== Nup58 (Nuclear pore complex protein Nup58) in Drosophila melanogaster [Q9VDV3] ==

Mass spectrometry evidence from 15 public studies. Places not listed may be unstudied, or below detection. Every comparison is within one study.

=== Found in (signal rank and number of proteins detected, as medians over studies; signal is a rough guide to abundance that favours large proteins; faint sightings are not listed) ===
- preblastoderm embryo extract  no. 930 of 2500 (1 study)
- S2R+ cells  no. 1300 of 4200 (1 study)
- embryo  no. 1000 of 1600 (1 study)
- prepupa  no. 2600 of 6900 (1 study)
- testis  no. 2400 of 5700 (1 study)
- head  no. 2500 of 4600 (4 studies, 630 to 3000)
- larva  no. 2900 of 5000 (1 study)

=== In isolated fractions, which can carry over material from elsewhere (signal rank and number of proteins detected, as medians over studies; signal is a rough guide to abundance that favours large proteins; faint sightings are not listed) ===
- embryo, nucleus  no. 230 of 3600 (1 study)
- embryo, nuclear matrix  no. 370 of 1300 (1 study)
- L2-4 cells, chromatin  no. 650 of 3400 (1 study)
- Kc167 cells, nucleus  no. 670 of 3600 (1 study)
- L2-4 cells, soluble nuclear extract  no. 700 of 3800 (1 study)
- L2-4 cells, final pellet  no. 910 of 3300 (1 study)

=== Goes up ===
- POLγ exonuclease-deficient mtDNA mutator vs tamas wild-type control, in fat body of third instar Drosophila melanogaster larvae: 2.5x (n=4)
- P. entomophila infection (16 h) vs uninfected, in dissected guts of adult female Drosophila melanogaster: 2x (n=5)